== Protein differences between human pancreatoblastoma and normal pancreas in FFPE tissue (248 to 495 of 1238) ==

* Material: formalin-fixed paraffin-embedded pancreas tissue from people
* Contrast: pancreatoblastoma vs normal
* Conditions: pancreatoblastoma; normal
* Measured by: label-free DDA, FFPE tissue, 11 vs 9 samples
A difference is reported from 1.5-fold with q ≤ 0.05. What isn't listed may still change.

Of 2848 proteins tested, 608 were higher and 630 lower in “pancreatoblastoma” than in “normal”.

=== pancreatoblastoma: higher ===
* SUMO-activating enzyme subunit 2 (UBA2); 3.5-fold, 11/11 agree
* PDZ and LIM domain protein 3 (PDLIM3); 3.5-fold, 10/11 agree
* HLA class I histocompatibility antigen, C alpha chain (HLA-C); 3.5-fold, 4/4 agree
* Far upstream element-binding protein 3 (FUBP3); 3.5-fold, 10/10 agree
* GDH/6PGL endoplasmic bifunctional protein (H6PD); 3.4-fold, 8/9 agree
* Platelet-activating factor acetylhydrolase IB subunit alpha1 (PAFAH1B3); 3.4-fold, 11/11 agree
* Heterogeneous nuclear ribonucleoprotein F (HNRNPF); 3.4-fold, 11/11 agree
* Nicotinate-nucleotide pyrophosphorylase [carboxylating] (QPRT); 3.4-fold, 9/9 agree
* Lysosomal alpha-mannosidase (MAN2B1); 3.4-fold, 11/11 agree
* Importin subunit alpha-4 (KPNA3); 3.4-fold, 10/10 agree
* Complement factor B (CFB); 3.4-fold, 11/11 agree
* Heterogeneous nuclear ribonucleoprotein A0 (HNRNPA0); 3.4-fold, 11/11 agree
* Proliferating cell nuclear antigen (PCNA); 3.4-fold, 11/11 agree
* Chloride intracellular channel protein 1 (CLIC1); 3.4-fold, 11/11 agree
* ATP-dependent 6-phosphofructokinase, muscle type (PFKM); 3.4-fold, 11/11 agree
* Small nuclear ribonucleoprotein E (SNRPE); 3.3-fold, 10/10 agree
* Serine/arginine-rich splicing factor 10 (SRSF10); 3.3-fold, 11/11 agree
* Thymidine phosphorylase (TYMP); 3.3-fold, 10/11 agree
* U5 small nuclear ribonucleoprotein 40 kDa protein (SNRNP40); 3.3-fold, 11/11 agree
* A-kinase anchor protein 8 (AKAP8); 3.3-fold, 11/11 agree
* THO complex subunit 4 (ALYREF); 3.3-fold, 11/11 agree
* U2 snRNP-associated SURP motif-containing protein (U2SURP); 3.2-fold, 11/11 agree
* Sphingosine-1-phosphate lyase 1 (SGPL1); 3.2-fold, 11/11 agree
* Cleavage stimulation factor subunit 3 (CSTF3); 3.2-fold, 9/9 agree
* Cleavage and polyadenylation specificity factor subunit 6 (CPSF6); 3.2-fold, 11/11 agree
* Splicing factor U2AF 35 kDa subunit (U2AF1/U2AF1L4); 3.2-fold, 11/11 agree
* Small nuclear ribonucleoprotein F (SNRPF); 3.2-fold, 10/10 agree
* Apolipoprotein E (APOE); 3.2-fold, 11/11 agree
* Pre-mRNA-processing factor 6 (PRPF6); 3.1-fold, 9/9 agree
* Tissue alpha-L-fucosidase (FUCA1); 3.1-fold, 10/11 agree
* RNA cytosine C(5)-methyltransferase NSUN2 (NSUN2); 3.1-fold, 9/9 agree
* Polyadenylate-binding protein 2 (PABPN1); 3.1-fold, 11/11 agree
* Transformer-2 protein homolog alpha (TRA2A); 3.1-fold, 10/10 agree
* 5'-3' exoribonuclease 2 (XRN2); 3.1-fold, 11/11 agree
* UBX domain-containing protein 7 (UBXN7); 3-fold, 10/10 agree
* GTP-binding nuclear protein Ran (RAN); 3-fold, 11/11 agree
* Transcription elongation regulator 1 (TCERG1); 3-fold, 11/11 agree
* Alpha-2-antiplasmin (SERPINF2); 3-fold, 10/10 agree
* Osteoclast-stimulating factor 1 (OSTF1); 3-fold, 11/11 agree
* Deoxyuridine 5'-triphosphate nucleotidohydrolase, mitochondrial (DUT); 3-fold, 11/11 agree
* Enhancer of rudimentary homolog (ERH); 3-fold, 11/11 agree
* Enhancer of mRNA-decapping protein 4 (EDC4); 3-fold, 11/11 agree
* Vitronectin (VTN); 3-fold, 9/11 agree
* SUMO-conjugating enzyme UBC9 (UBE2I); 3-fold, 11/11 agree
* Coronin-7 (CORO7); 3-fold, 11/11 agree
* Pigment epithelium-derived factor (SERPINF1); 3-fold, 10/11 agree
* L-amino-acid oxidase (IL4I1); 3-fold, 9/9 agree
* Pre-mRNA-splicing factor SPF27 (BCAS2); 3-fold, 10/10 agree
* Calcyclin-binding protein (CACYBP); 3-fold, 9/9 agree
* BH3-interacting domain death agonist (BID); 2.9-fold, 11/11 agree
* Serine/arginine-rich splicing factor 7 (SRSF7); 2.9-fold, 11/11 agree
* LIM domain only protein 7 (LMO7); 2.9-fold, 8/10 agree
* Elongin-B (ELOB); 2.9-fold, 11/11 agree
* Small nuclear ribonucleoprotein Sm D1 (SNRPD1); 2.9-fold, 11/11 agree
* Scavenger receptor cysteine-rich type 1 protein M130 (CD163); 2.9-fold, 7/7 agree
* Gamma-interferon-inducible lysosomal thiol reductase (IFI30); 2.9-fold, 9/11 agree
* Amino acid transporter heavy chain SLC3A2 (SLC3A2); 2.9-fold, 11/11 agree
* Heterogeneous nuclear ribonucleoprotein H3 (HNRNPH3); 2.9-fold, 11/11 agree
* Putative hydrolase DDAH2 (DDAH2); 2.9-fold, 11/11 agree
* Ceruloplasmin (CP); 2.9-fold, 11/11 agree
* Actin-related protein 2/3 complex subunit 5 (ARPC5); 2.9-fold, 10/10 agree
* Acidic leucine-rich nuclear phosphoprotein 32 family member E (ANP32E); 2.9-fold, 11/11 agree
* Tripeptidyl-peptidase 1 (TPP1); 2.9-fold, 11/11 agree
* Plasminogen (PLG); 2.8-fold, 11/11 agree
* Serine/arginine-rich splicing factor 6 (SRSF6); 2.8-fold, 11/11 agree
* Small nuclear ribonucleoprotein-associated proteins B and B' (SNRPB); 2.8-fold, 11/11 agree
* FACT complex subunit SSRP1 (SSRP1); 2.8-fold, 10/10 agree
* Small nuclear ribonucleoprotein Sm D2 (SNRPD2); 2.8-fold, 11/11 agree
* Histone deacetylase 2 (HDAC2); 2.8-fold, 11/11 agree
* Sister chromatid cohesion protein PDS5 homolog A (PDS5A); 2.8-fold, 8/10 agree
* Epiplakin (EPPK1); 2.8-fold, 9/11 agree
* Serrate RNA effector molecule homolog (SRRT); 2.8-fold, 11/11 agree
* Protein O-GlcNAcase (OGA); 2.8-fold, 9/9 agree
* Caspase-6 (CASP6); 2.8-fold, 10/11 agree
* U1 small nuclear ribonucleoprotein 70 kDa (SNRNP70); 2.8-fold, 11/11 agree
* MMS19 nucleotide excision repair protein homolog (MMS19); 2.8-fold, 10/10 agree
* Protein argonaute-2 (AGO2); 2.8-fold, 10/11 agree
* Cytoskeleton-associated protein 5 (CKAP5); 2.8-fold, 8/10 agree
* Structural maintenance of chromosomes protein 3 (SMC3); 2.8-fold, 9/10 agree
* Histidine-rich glycoprotein (HRG); 2.7-fold, 11/11 agree
* Serine/arginine-rich splicing factor 11 (SRSF11); 2.7-fold, 10/10 agree
* Serine/arginine-rich splicing factor 1 (SRSF1); 2.7-fold, 11/11 agree
* Syntaxin-7 (STX7); 2.7-fold, 9/10 agree
* Microtubule-actin cross-linking factor 1, isoforms 1/2/3/4/5 (MACF1); 2.7-fold, 10/10 agree
* General transcription factor II-I (GTF2I); 2.7-fold, 10/11 agree
* Transcription and mRNA export factor ENY2 (ENY2); 2.7-fold, 10/10 agree
* Sulfotransferase 1A1 (SULT1A1/SULT1A2); 2.7-fold, 11/11 agree
* Cell cycle and apoptosis regulator protein 2 (CCAR2); 2.7-fold, 11/11 agree
* Protein S100-A11 (S100A11); 2.7-fold, 10/11 agree
* Glucose-6-phosphate 1-dehydrogenase (G6PD); 2.7-fold, 10/11 agree
* Dystrobrevin alpha (DTNA); 2.7-fold, 2/2 agree
* Protein dpy-30 homolog (DPY30); 2.7-fold, 11/11 agree
* Importin-9 (IPO9); 2.7-fold, 11/11 agree
* Structural maintenance of chromosomes protein 1A (SMC1A); 2.7-fold, 9/10 agree
* Transcription intermediary factor 1-beta (TRIM28); 2.7-fold, 11/11 agree
* SWI/SNF complex subunit SMARCC2 (SMARCC2); 2.6-fold, 10/10 agree
* Angiotensinogen (AGT); 2.6-fold, 10/11 agree
* CXXC motif containing zinc binding protein (CZIB); 2.6-fold, 9/9 agree
* Tyrosine-protein phosphatase non-receptor type 6 (PTPN6); 2.6-fold, 8/9 agree
* Apoptosis regulator BAX (BAX); 2.6-fold, 11/11 agree
* Serine/arginine-rich splicing factor 2 (SRSF2); 2.6-fold, 11/11 agree
* Host cell factor 1 (HCFC1); 2.6-fold, 11/11 agree
* Peptidyl-prolyl cis-trans isomerase FKBP9 (FKBP9); 2.6-fold, 11/11 agree
* Ataxin-10 (ATXN10); 2.6-fold, 10/11 agree
* Far upstream element-binding protein 2 (KHSRP); 2.6-fold, 11/11 agree
* Astrocytic phosphoprotein PEA-15 (PEA15); 2.6-fold, 10/11 agree
* C-terminal-binding protein 2 (CTBP2); 2.6-fold, 10/10 agree
* Phosphomevalonate kinase (PMVK); 2.6-fold, 11/11 agree
* Protein mago nashi homolog 2 (MAGOHB); 2.6-fold, 11/11 agree
* Histone-binding protein RBBP4 (RBBP4); 2.6-fold, 11/11 agree
* Negative elongation factor B (NELFB); 2.6-fold, 9/9 agree
* POTE ankyrin domain family member E (POTEE/POTEI); 2.6-fold, 11/11 agree
* FACT complex subunit SPT16 (SUPT16H); 2.6-fold, 11/11 agree
* RNA-binding protein 4 (RBM4/RBM4B); 2.6-fold, 10/11 agree
* Endophilin-B1 (SH3GLB1); 2.6-fold, 11/11 agree
* Scaffold attachment factor B1 (SAFB); 2.6-fold, 11/11 agree
* Interleukin enhancer-binding factor 2 (ILF2); 2.6-fold, 11/11 agree
* WD repeat-containing protein 18 (WDR18); 2.5-fold, 11/11 agree
* ATP-dependent 6-phosphofructokinase, platelet type (PFKP); 2.5-fold, 11/11 agree
* Heat shock protein 105 kDa (HSPH1); 2.5-fold, 10/10 agree
* Glutathione synthetase (GSS); 2.5-fold, 10/11 agree
* Protein FMC1 homolog (FMC1/LUC7L2); 2.5-fold, 10/10 agree
* Cleavage and polyadenylation specificity factor subunit 7 (CPSF7); 2.5-fold, 11/11 agree
* RNA-binding protein with serine-rich domain 1 (RNPS1); 2.5-fold, 10/10 agree

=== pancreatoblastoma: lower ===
* Beta-1-syntrophin (SNTB1); 4.1-fold, 11/11 agree
* Protein HID1 (HID1); 4.1-fold, 9/9 agree
* Dolichyl-diphosphooligosaccharide--protein glycosyltransferase subunit STT3A (STT3A); 4-fold, 11/11 agree
* Carnitine O-palmitoyltransferase 2, mitochondrial (CPT2); 4-fold, 11/11 agree
* Protein transport protein Sec16A (SEC16A); 4-fold, 9/9 agree
* Transmembrane 9 superfamily member 2 (TM9SF2); 4-fold, 10/10 agree
* Aminopeptidase N (ANPEP); 4-fold, 8/11 agree
* Protein disulfide-isomerase A4 (PDIA4); 4-fold, 11/11 agree
* Dolichyl-diphosphooligosaccharide--protein glycosyltransferase subunit 2 (RPN2); 3.9-fold, 11/11 agree
* Argininosuccinate synthase (ASS1); 3.9-fold, 5/6 agree
* Methylcrotonoyl-CoA carboxylase subunit alpha, mitochondrial (MCCC1); 3.9-fold, 8/8 agree
* D-3-phosphoglycerate dehydrogenase (HEL-S-113); 3.8-fold, 11/11 agree
* Ras-related protein Rab-3D (RAB3D); 3.8-fold, 8/8 agree
* Annexin A3 (ANXA3); 3.8-fold, 10/10 agree
* Signal recognition particle subunit SRP72 (SRP72); 3.8-fold, 11/11 agree
* Lipoamide acyltransferase component of branched-chain alpha-keto acid dehydrogenase complex, mitochondrial (DBT); 3.8-fold, 9/9 agree
* Atypical kinase COQ8A, mitochondrial (COQ8A); 3.8-fold, 7/7 agree
* Protein transport protein Sec24D (SEC24D); 3.8-fold, 10/10 agree
* Polyadenylate-binding protein 4 (PABPC4); 3.8-fold, 11/11 agree
* Protein FAM162A (FAM162A); 3.7-fold, 9/9 agree
* Catechol O-methyltransferase domain-containing protein 1 (COMTD1); 3.7-fold, 9/9 agree
* Signal recognition particle subunit SRP54 (SRP54); 3.7-fold, 10/10 agree
* Acetyl-coenzyme A transporter 1 (SLC33A1); 3.6-fold, 9/9 agree
* Dolichyl-diphosphooligosaccharide--protein glycosyltransferase subunit 1 (RPN1); 3.6-fold, 11/11 agree
* Surfeit locus protein 4 (SURF4); 3.5-fold, 11/11 agree
* BRISC complex subunit Abraxas 2 (ABRAXAS2); 3.5-fold, 7/7 agree
* BLOC-1-related complex subunit 6 (BORCS6); 3.5-fold, 9/9 agree
* Branched-chain-amino-acid aminotransferase, cytosolic (BCAT1); 3.5-fold, 10/11 agree
* Xaa-Pro aminopeptidase 1 (XPNPEP1); 3.5-fold, 11/11 agree
* Acetyl-coenzyme A synthetase 2-like, mitochondrial (ACSS1); 3.5-fold, 9/9 agree
* Protein disulfide-isomerase A6 (PDIA6); 3.5-fold, 11/11 agree
* Sec1 family domain-containing protein 1 (SCFD1); 3.5-fold, 11/11 agree
* Short-chain specific acyl-CoA dehydrogenase, mitochondrial (ACADS); 3.5-fold, 10/10 agree
* Translocon-associated protein subunit delta (SSR4); 3.4-fold, 11/11 agree
* Oligosaccharyltransferase complex subunit OSTC (OSTC); 3.4-fold, 2/2 agree
* N-acetylneuraminate-9-phosphate synthase (NANS); 3.4-fold, 11/11 agree
* Ufm1-specific protease 2 (UFSP2); 3.4-fold, 9/9 agree
* Ubiquitin-fold modifier 1 (UFM1); 3.4-fold, 11/11 agree
* Glutaminase kidney isoform, mitochondrial (GLS); 3.4-fold, 9/9 agree
* Guanine nucleotide-exchange factor SEC12 (PREB); 3.4-fold, 10/10 agree
* Multiple coagulation factor deficiency protein 2 (MCFD2); 3.3-fold, 5/5 agree
* Leukocyte elastase inhibitor (SERPINB1); 3.3-fold, 11/11 agree
* Delta-1-pyrroline-5-carboxylate synthase (ALDH18A1); 3.3-fold, 11/11 agree
* Adenosine 5'-monophosphoramidase HINT2 (HINT2); 3.3-fold, 10/10 agree
* Signal recognition particle receptor subunit beta (SRPRB); 3.3-fold, 11/11 agree
* Reticulon-3 (RTN3); 3.3-fold, 9/9 agree
* RUS family member 1 (RUSF1); 3.3-fold, 9/9 agree
* S-adenosylhomocysteine hydrolase-like protein 1 (AHCYL1); 3.3-fold, 10/10 agree
* Signal peptidase complex subunit 1 (SPCS1); 3.3-fold, 9/9 agree
* Protein OS-9 (OS9); 3.3-fold, 7/7 agree
* Enoyl-CoA delta isomerase 2 (ECI2); 3.3-fold, 8/8 agree
* Ribosomal protein eL22-like (RPL22L1); 3.3-fold, 5/6 agree
* Phosphoacetylglucosamine mutase (PGM3); 3.3-fold, 11/11 agree
* Dolichol-phosphate mannosyltransferase subunit 3 (DPM3); 3.3-fold, 9/9 agree
* Hydroxyacylglutathione hydrolase, mitochondrial (HAGH); 3.3-fold, 10/10 agree
* Protein transport protein Sec61 subunit alpha isoform 1 (SEC61A1); 3.2-fold, 11/11 agree
* Melanoma inhibitory activity protein 2 (MIA2); 3.2-fold, 7/7 agree
* Mesencephalic astrocyte-derived neurotrophic factor (MANF); 3.2-fold, 10/10 agree
* Metal cation symporter ZIP14 (SLC39A14); 3.2-fold, 7/7 agree
* Mannose-1-phosphate guanylyltransferase catalytic subunit beta (GMPPB); 3.2-fold, 11/11 agree
* Protein transport protein Sec24A (SEC24A); 3.2-fold, 11/11 agree
* Calreticulin (CALR); 3.2-fold, 11/11 agree
* Signal recognition particle subunit SRP68 (SRP68); 3.1-fold, 11/11 agree
* N(G),N(G)-dimethylarginine dimethylaminohydrolase 1 (DDAH1); 3.1-fold, 11/11 agree
* Protein transport protein Sec61 subunit beta (SEC61B); 3.1-fold, 9/9 agree
* Annexin A4 (ANXA4); 3.1-fold, 10/11 agree
* DnaJ homolog subfamily B member 11 (DNAJB11); 3.1-fold, 11/11 agree
* Coiled-coil domain-containing protein 90B, mitochondrial (CCDC90B); 3.1-fold, 6/6 agree
* Medium-chain specific acyl-CoA dehydrogenase, mitochondrial (ACADM); 3.1-fold, 11/11 agree
* Small COPII coat GTPase SAR1B (SAR1B); 3.1-fold, 9/9 agree
* Aldehyde dehydrogenase X, mitochondrial (ALDH1B1); 3-fold, 11/11 agree
* Trans-Golgi network integral membrane protein 2 (TGOLN2); 3-fold, 3/3 agree
* Protein disulfide-isomerase A5 (PDIA5); 3-fold, 9/9 agree
* Tumor protein D52 (TPD52); 3-fold, 11/11 agree
* Signal peptide peptidase (HM13); 3-fold, 10/10 agree
* Very-long-chain 3-oxoacyl-CoA reductase (HSD17B12); 3-fold, 11/11 agree
* Protein odr-4 homolog (ODR4); 3-fold, 9/9 agree
* Translocon-associated protein subunit alpha (SSR1); 3-fold, 11/11 agree
* Nuclear factor 1 C-type (NFIC); 3-fold, 5/5 agree
* Transport and Golgi organization protein 1 homolog (MIA3); 2.9-fold, 9/9 agree
* Bifunctional 3'-phosphoadenosine 5'-phosphosulfate synthase 2 (PAPSS2); 2.9-fold, 9/11 agree
* Receptor expression-enhancing protein 6 (REEP6); 2.9-fold, 3/3 agree
* Carboxymethylenebutenolidase homolog (CMBL); 2.9-fold, 10/11 agree
* Carbonic anhydrase 2 (CA2); 2.9-fold, 9/11 agree
* Staphylococcal nuclease domain-containing protein 1 (SND1); 2.9-fold, 11/11 agree
* DNA ligase 3 (LIG3); 2.9-fold, 8/9 agree
* Very-long-chain enoyl-CoA reductase (TECR); 2.9-fold, 11/11 agree
* 2-oxoisovalerate dehydrogenase subunit alpha, mitochondrial (BCKDHA); 2.9-fold, 10/10 agree
* Elongation factor 1-beta (EEF1B2); 2.9-fold, 11/11 agree
* Aconitate hydratase, mitochondrial (ACO2); 2.9-fold, 11/11 agree
* Dolichyl-diphosphooligosaccharide--protein glycosyltransferase 48 kDa subunit (DDOST); 2.9-fold, 11/11 agree
* E3 UFM1-protein ligase 1 (UFL1); 2.9-fold, 11/11 agree
* PAT complex subunit CCDC47 (CCDC47); 2.8-fold, 11/11 agree
* B-cell receptor-associated protein 31 (BCAP31); 2.8-fold, 10/10 agree
* Interferon-induced transmembrane protein 3 (IFITM3); 2.8-fold, 9/9 agree
* Protein phosphatase 1 regulatory subunit 1B (PPP1R1B); 2.8-fold, 8/9 agree
* Propionyl-CoA carboxylase alpha chain, mitochondrial (PCCA); 2.8-fold, 10/10 agree
* Lysophospholipid acyltransferase 5 (LPCAT3); 2.8-fold, 9/9 agree
* NADH-ubiquinone oxidoreductase chain 2 (ND2); 2.8-fold, 5/5 agree
* Coatomer subunit gamma-1 (COPG1); 2.8-fold, 11/11 agree
* Protein kinase C and casein kinase substrate in neurons protein 2 (PACSIN2); 2.8-fold, 9/10 agree
* Vacuolar protein sorting-associated protein 18 homolog (VPS18); 2.8-fold, 6/6 agree
* Alpha-1,3/1,6-mannosyltransferase ALG2 (ALG2); 2.7-fold, 11/11 agree
* Branched-chain-amino-acid aminotransferase, mitochondrial (BCAT2); 2.7-fold, 10/10 agree
* Coatomer subunit beta (COPB1); 2.7-fold, 11/11 agree
* Spermidine synthase (SRM); 2.7-fold, 11/11 agree
* Vesicle-trafficking protein SEC22b (SEC22B); 2.7-fold, 11/11 agree
* Fructosamine-3-kinase (FN3K); 2.7-fold, 10/10 agree
* Syntaxin-5 (STX5); 2.7-fold, 3/3 agree
* Elongation factor 1-gamma (EEF1G); 2.7-fold, 11/11 agree
* D-dopachrome decarboxylase (DDT/DDTL); 2.7-fold, 11/11 agree
* Succinate--CoA ligase [GDP-forming] subunit beta, mitochondrial (SUCLG2); 2.7-fold, 11/11 agree
* Succinate--CoA ligase [ADP/GDP-forming] subunit alpha, mitochondrial (SUCLG1); 2.6-fold, 10/10 agree
* Ester hydrolase C11orf54 (C11orf54); 2.6-fold, 9/9 agree
* GDP-L-fucose synthase (GFUS); 2.6-fold, 11/11 agree
* Protein transport protein Sec23B (SEC23B); 2.6-fold, 11/11 agree
* Dehydrogenase/reductase SDR family member 1 (DHRS1); 2.6-fold, 4/4 agree
* Aminomethyltransferase, mitochondrial (AMT); 2.6-fold, 8/8 agree
* TBC1 domain family member 24 (TBC1D24); 2.6-fold, 7/7 agree
* Dolichyl-diphosphooligosaccharide--protein glycosyltransferase subunit DAD1 (DAD1); 2.6-fold, 11/11 agree
* Signal peptidase complex subunit 3 (SPCS3); 2.6-fold, 5/5 agree
* Mannose-6-phosphate isomerase (MPI); 2.6-fold, 10/10 agree
* Complex I assembly factor ACAD9, mitochondrial (ACAD9); 2.6-fold, 10/10 agree
* N-terminal kinase-like protein (SCYL1); 2.6-fold, 9/9 agree